**COP9 signalosome complex subunit 1 (csn-1) in Caenorhabditis elegans [Q9GS00]**

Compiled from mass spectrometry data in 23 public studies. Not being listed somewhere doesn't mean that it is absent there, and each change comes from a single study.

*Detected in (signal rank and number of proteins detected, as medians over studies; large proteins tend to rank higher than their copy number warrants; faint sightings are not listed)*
• embryo: #520 of 1900 (1 study)
• whole animal: #1500 of 4700 (4 studies, 1400 to 1600)
• whole organism: #1600 of 4100 (6 studies, 1500 to 1800)
• young adult: #2000 of 5200 (2 studies, 2000 to 2100)
• gravid adult: #1700 of 3400 (1 study)
• larva: #1700 of 3300 (1 study)
• whole body: #2100 of 5100 (7 studies, 470 to 2900)
• dauer larva: #1700 of 3100 (1 study)
• L4 larva: #2600 of 6000 (1 study)

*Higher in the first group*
• added Sip1 vs no added chaperone — insoluble fraction of lysate from non-synchronized hsp-17 deletion Caenorhabditis elegans heated at 37 °C — 1.7-fold (n=4)

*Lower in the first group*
• added Sip1 vs no added chaperone — soluble fraction of lysate from non-synchronized hsp-17 deletion Caenorhabditis elegans heated at 37 °C — 1.8-fold (n=4)

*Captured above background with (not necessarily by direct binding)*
• Sip1 pull-down vs pre-immune serum control, at 20 °C — antiserum co-immunoprecipitations from lysate of mixed-stage Caenorhabditis elegans worms — 2.2-fold (n=3)
• Hsp16.2 pull-down vs pre-immune serum control, at 20 °C — antiserum co-immunoprecipitations from lysate of mixed-stage Caenorhabditis elegans worms — 2.5-fold (n=3)
• Sip1 pull-down vs pre-immune serum control, at 37 °C — antiserum co-immunoprecipitations from lysate of mixed-stage Caenorhabditis elegans worms — 3.1-fold (n=3)
• Hsp16.2 pull-down vs pre-immune serum control, at 37 °C — antiserum co-immunoprecipitations from lysate of mixed-stage Caenorhabditis elegans worms — 2.8-fold (n=3)